## phenylalanine--tRNA ligase (farsa) in Xenopus tropicalis

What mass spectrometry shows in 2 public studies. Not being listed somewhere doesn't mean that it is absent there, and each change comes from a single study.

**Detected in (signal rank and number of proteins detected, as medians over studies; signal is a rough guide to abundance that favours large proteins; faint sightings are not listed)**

embryo [rank 890 of 1900 (1 study)]
toe tip with claw [rank 1200 of 2100 (1 study)]
toe tip [rank 1400 of 2300 (1 study)]